**Sus scrofa PTPN6, Tyrosine-protein phosphatase non-receptor type**

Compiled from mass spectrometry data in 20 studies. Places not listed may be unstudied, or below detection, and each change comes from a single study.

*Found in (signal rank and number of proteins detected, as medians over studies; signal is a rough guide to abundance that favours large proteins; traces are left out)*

peripheral blood mononuclear cells — #110 of 2800 (1 study)
airway leukocytes — #330 of 2400 (1 study)
stomach fundus — #430 of 2400 (1 study)
lung lower lobe — #510 of 3200 (1 study)
ileum — #590 of 3300 (1 study)
lung upper lobe — #560 of 2900 (1 study)
distal colon — #670 of 3200 (1 study)
jejunum — #740 of 3500 (1 study)
proximal colon — #830 of 3500 (1 study)
lung — #1000 of 4600 (1 study)
jejunum (Sus scrofa domesticus with Porcine epidemic diarrhea virus) — #560 of 1300 (1 study)
blood plasma — #540 of 1000 (1 study)
lung — #1400 of 6100 (1 study)
jejunum — #650 of 1300 (1 study)
duodenum — #1100 of 3500 (1 study)
cecum — #1200 of 3500 (1 study)
granulosa cells — #1500 of 4300 (1 study)
small intestine submucosa — #840 of 1300 (1 study)
stomach pylorus — #1300 of 3000 (1 study)
IPEC-J2 cells — #1200 of 2000 (1 study)
endometrium — #2000 of 5100 (1 study)
pituitary gland — #2300 of 6400 (1 study)
pancreatic ductal organoids — #2900 of 8300 (1 study)
liver — #2600 of 5600 (1 study)
kidney — #2000 of 3300 (1 study)
right atrium — #2600 of 5200 (1 study)
left ventricle — #2800 of 5000 (1 study)
anterior pituitary cells — #3100 of 6400 (1 study)
left atrium — #2800 of 5200 (1 study)
pancreas — #3300 of 6500 (2 studies, 3200 to 3400)
right ventricle — #3000 of 5000 (1 study)